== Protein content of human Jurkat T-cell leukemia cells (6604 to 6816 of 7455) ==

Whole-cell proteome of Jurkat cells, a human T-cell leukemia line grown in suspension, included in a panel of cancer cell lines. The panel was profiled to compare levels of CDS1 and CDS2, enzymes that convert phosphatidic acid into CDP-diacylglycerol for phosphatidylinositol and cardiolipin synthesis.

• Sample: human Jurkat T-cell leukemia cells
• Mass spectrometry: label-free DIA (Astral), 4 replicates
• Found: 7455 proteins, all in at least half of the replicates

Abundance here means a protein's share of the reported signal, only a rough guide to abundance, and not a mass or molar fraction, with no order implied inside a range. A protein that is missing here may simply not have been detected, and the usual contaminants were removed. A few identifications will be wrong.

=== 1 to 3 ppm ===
Symbol	Protein
ABL2	Tyrosine-protein kinase ABL2
ACSM3	Acyl-coenzyme A synthetase ACSM3, mitochondrial
ACVR1	Activin receptor type-1
ADCK1	AarF domain-containing protein kinase 1
ALKBH6	Probable RNA/DNA demethylase ALKBH6
ALS2	Alsin
ANKRD49	Ankyrin repeat domain-containing protein 49
APBA3	Amyloid-beta A4 precursor protein-binding family A member 3
ASTE1	Single-strand DNA endonuclease ASTE1
ATG4A	Cysteine protease ATG4A
ATP6V0D2	V-type proton ATPase subunit d 2
AURKAIP1	Small ribosomal subunit protein mS38
B3GNTL1	Queuosine-tRNA galactosyltransferase
BBS7	BBSome complex member BBS7
BCHE	Cholinesterase
BORCS7	BLOC-1-related complex subunit 7
BRSK2	Serine/threonine-protein kinase BRSK2
C19orf25	UPF0449 protein C19orf25
C3orf33	Protein C3orf33
CABLES2	CDK5 and ABL1 enzyme substrate 2
CAMKMT	Calmodulin-lysine N-methyltransferase
CASP10	Caspase-10
CASP8AP2	CASP8-associated protein 2
CCND3	G1/S-specific cyclin-D3
CCNL2	Cyclin-L2
CD6	T-cell differentiation antigen CD6
CDC6	Cell division control protein 6 homolog
CDKN1B	Cyclin-dependent kinase inhibitor 1B
CDKN3	Cyclin-dependent kinase inhibitor 3
CENPT	Centromere protein T
CEP57	Centrosomal protein of 57 kDa
CFAP410	Cilia- and flagella-associated protein 410
CFAP97	Cilia- and flagella-associated protein 97
CHST10	Carbohydrate sulfotransferase 10
CINP	Cyclin-dependent kinase 2-interacting protein
CNTRL	Centriolin
CUL9	Cullin-9
DCAF12	DDB1- and CUL4-associated factor 12
DDX60L	Probable ATP-dependent RNA helicase DDX60-like
DGKQ	Diacylglycerol kinase theta
DOC2A	Double C2-like domain-containing protein alpha
DOT1L	Histone-lysine N-methyltransferase, H3 lysine-79 specific
DPH7	Diphthine methyltransferase
DPYD	Dihydropyrimidine dehydrogenase [NADP(+)]
DTWD1	tRNA-uridine aminocarboxypropyltransferase 1
DVL3	Segment polarity protein dishevelled homolog DVL-3
EEIG2	EEIG family member 2
ERCC6	DNA excision repair protein ERCC-6
ESCO1	N-acetyltransferase ESCO1
ESRRA	Steroid hormone receptor ERR1
ETV3	ETS translocation variant 3
FAM8A1	Protein FAM8A1
FBRS	Probable fibrosin-1
FBXL15	F-box/LRR-repeat protein 15
FBXO11	F-box only protein 11
FBXW9	F-box/WD repeat-containing protein 9
FMNL2	Formin-like protein 2
FRMD8	FERM domain-containing protein 8
FZR1	Fizzy-related protein homolog
GLDC	Glycine dehydrogenase (decarboxylating), mitochondrial
GPATCH2L	G patch domain-containing protein 2-like
GPCPD1	Glycerophosphocholine phosphodiesterase GPCPD1
GPR108	Protein GPR108
GUCY1B1	Guanylate cyclase soluble subunit beta-1
HASPIN	Serine/threonine-protein kinase haspin
HEMGN	Hemogen
HENMT1	Small RNA 2'-O-methyltransferase
HOXB7	Homeobox protein Hox-B7
HPS1	BLOC-3 complex member HPS1
ID1	DNA-binding protein inhibitor ID-1
IFT172	Intraflagellar transport protein 172 homolog
IL16	Pro-interleukin-16
IL17RA	Interleukin-17 receptor A
IMMP2L	Mitochondrial inner membrane protease subunit 2
ITGA2	Integrin alpha-2
ITPKB	Inositol-trisphosphate 3-kinase B
JADE1	Protein Jade-1
JMJD8	JmjC domain-containing protein 8
JRKL	Jerky protein homolog-like
KDM4B	Lysine-specific demethylase 4B
KDM5B	Lysine-specific demethylase 5B
KDM6B	Lysine-specific demethylase 6B
KIF7	Kinesin-like protein KIF7
KLHL22	Kelch-like protein 22
KYNU	Kynureninase
LENG9	Leukocyte receptor cluster member 9
LIMK1	LIM domain kinase 1
LMO1	Rhombotin-1
LPGAT1	Acyl-CoA:lysophosphatidylglycerol acyltransferase 1
LRATD2	Protein LRATD2
LRRC28	Leucine-rich repeat-containing protein 28
LRRC8E	Volume-regulated anion channel subunit LRRC8E
LSM10	U7 snRNA-associated Sm-like protein LSm10
LTO1	Protein LTO1 homolog
MAD2L1BP	MAD2L1-binding protein
MAN2C1	Alpha-mannosidase 2C1
MAPK7	Mitogen-activated protein kinase 7
MAST3	Microtubule-associated serine/threonine-protein kinase 3
MED13	Mediator of RNA polymerase II transcription subunit 13
MFSD1	Lysosomal dipeptide transporter MFSD1
MINDY2	Ubiquitin carboxyl-terminal hydrolase MINDY-2
MINK1	Misshapen-like kinase 1
MPLKIP	M-phase-specific PLK1-interacting protein
MPZL1	Myelin protein zero-like protein 1
MRC2	C-type mannose receptor 2
MRS2	Magnesium transporter MRS2 homolog, mitochondrial
MTMR4	Phosphatidylinositol-3,5-bisphosphate 3-phosphatase MTMR4
MTRF1L	Peptide chain release factor 1-like, mitochondrial
NIN	Ninein
NOTCH2	Neurogenic locus notch homolog protein 2
NPEPL1	Probable aminopeptidase NPEPL1
NSD1	Histone-lysine N-methyltransferase, H3 lysine-36 specific
OSMR	Oncostatin-M-specific receptor subunit beta
OTUD7B	OTU domain-containing protein 7B
PCGF1	Polycomb group RING finger protein 1
PEAK1	Inactive tyrosine-protein kinase PEAK1
PHF12	PHD finger protein 12
PIGQ	Phosphatidylinositol N-acetylglucosaminyltransferase subunit Q
PNPLA8	Calcium-independent phospholipase A2-gamma
PPIP5K1	Inositol hexakisphosphate and diphosphoinositol-pentakisphosphate kinase 1
PPP1R35	Protein phosphatase 1 regulatory subunit 35
PRKAB2	5'-AMP-activated protein kinase subunit beta-2
PTCD2	Pentatricopeptide repeat-containing protein 2, mitochondrial
PTPMT1	Phosphatidylglycerophosphatase and protein-tyrosine phosphatase 1
PTPRN2	Receptor-type tyrosine-protein phosphatase N2
PTPRS	Receptor-type tyrosine-protein phosphatase S
PUS10	tRNA pseudouridine synthase Pus10
RALGAPA2	Ral GTPase-activating protein subunit alpha-2
RC3H2	Roquin-2
RCOR2	REST corepressor 2
RELB	Transcription factor RelB
RIC1	Guanine nucleotide exchange factor subunit RIC1
RIN3	Ras and Rab interactor 3
RPP21	Ribonuclease P protein subunit p21
RUNX2	Runt-related transcription factor 2
SARDH	Sarcosine dehydrogenase, mitochondrial
SATB2	DNA-binding protein SATB2
SBNO2	Protein strawberry notch homolog 2
SCNM1	Sodium channel modifier 1
SDCCAG8	Serologically defined colon cancer antigen 8
SEC61A2	Protein transport protein Sec61 subunit alpha isoform 2
SEMA7A	Semaphorin-7A
SENP2	Sentrin-specific protease 2
SENP5	Sentrin-specific protease 5
SERF1A	Small EDRK-rich factor 1
SERGEF	Secretion-regulating guanine nucleotide exchange factor
SETD1B	Histone-lysine N-methyltransferase SETD1B
SGSM3	Small G protein signaling modulator 3
SHPRH	E3 ubiquitin-protein ligase SHPRH
SIKE1	Suppressor of IKBKE 1
SKI	Ski oncogene
SLA	Src-like-adapter
SLAIN1	SLAIN motif-containing protein 1
SLC25A14	Brain mitochondrial carrier protein 1
SLC25A30	Kidney mitochondrial carrier protein 1
SLC2A6	Solute carrier family 2, facilitated glucose transporter member 6
SLC41A3	Solute carrier family 41 member 3
SLF2	SMC5-SMC6 complex localization factor protein 2
SMAD3	Mothers against decapentaplegic homolog 3
SMIM13	Small integral membrane protein 13
SMIM20	Small integral membrane protein 20
SMURF2	E3 ubiquitin-protein ligase SMURF2
SNAPC4	snRNA-activating protein complex subunit 4
SNRK	SNF-related serine/threonine-protein kinase
SNTB2	Beta-2-syntrophin
SPAG1	Sperm-associated antigen 1
SSH2	Protein phosphatase Slingshot homolog 2
ST3GAL4	CMP-N-acetylneuraminate-beta-galactosamide-alpha-2,3-sialyltransferase 4
SUPT20H	Transcription factor SPT20 homolog
SUV39H1	Histone-lysine N-methyltransferase SUV39H1
SYT10	Synaptotagmin-10
TAGLN3	Transgelin-3
TANK	TRAF family member-associated NF-kappa-B activator
TBC1D32	Protein broad-minded
TECPR1	Tectonin beta-propeller repeat-containing protein 1
TFDP2	Transcription factor Dp-2
TLCD3A	TLC domain-containing protein 3A
TMEM101	Transmembrane protein 101
TMLHE	Trimethyllysine dioxygenase, mitochondrial
TNKS	Poly [ADP-ribose] polymerase tankyrase-1
TNRC6A	Trinucleotide repeat-containing gene 6A protein
TPST2	Protein-tyrosine sulfotransferase 2
TRDMT1	tRNA (cytosine(38)-C(5))-methyltransferase
TRIM36	E3 ubiquitin-protein ligase TRIM36
TTC21B	Tetratricopeptide repeat protein 21B
TTC7A	Tetratricopeptide repeat protein 7A
TTC8	Tetratricopeptide repeat protein 8
TWNK	Twinkle mtDNA helicase
UBE2J2	Ubiquitin-conjugating enzyme E2 J2
UBXN8	UBX domain-containing protein 8
UNC13B	Protein unc-13 homolog B
UQCC6	Ubiquinol-cytochrome c reductase complex assembly factor 6
USP28	Ubiquitin carboxyl-terminal hydrolase 28
USP38	Ubiquitin carboxyl-terminal hydrolase 38
USP42	Ubiquitin carboxyl-terminal hydrolase 42
VRK2	Serine/threonine-protein kinase VRK2
WDR25	WD repeat-containing protein 25
WWC2	Protein WWC2
XYLB	Xylulose kinase
ZBED1	E3 SUMO-protein ligase ZBED1
ZBTB2	Zinc finger and BTB domain-containing protein 2
ZDHHC17	Palmitoyltransferase ZDHHC17
ZDHHC24	Probable palmitoyltransferase ZDHHC24
ZER1	Protein zer-1 homolog
ZFP1	Zinc finger protein 1 homolog
ZMIZ2	Zinc finger MIZ domain-containing protein 2
ZMYM1	Zinc finger MYM-type protein 1
ZNF277	Zinc finger protein 277
ZNF292	Zinc finger protein 292
ZNF580	Zinc finger protein 580
ZNG1B/ZNG1A	Zinc-regulated GTPase metalloprotein activator 1B
ZSCAN25	Zinc finger and SCAN domain-containing protein 25
ZXDC	Zinc finger protein ZXDC